Title: Cer with a 22:1 acyl chain

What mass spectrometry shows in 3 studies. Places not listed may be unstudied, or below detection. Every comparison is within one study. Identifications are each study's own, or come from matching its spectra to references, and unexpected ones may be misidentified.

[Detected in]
epididymal adipose tissue (Mus musculus); 1 study
cerebral cortex (Mus musculus); 1 study
liver (Mus musculus); 1 study
skeletal muscle (Mus musculus); 1 study
entorhinal cortex (Mus musculus); 1 study
primary visual cortex (Mus musculus); 1 study

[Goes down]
aged (112 weeks) vs young (8 weeks) — liver of male C57BL/6J mice — 1.6x (n=5)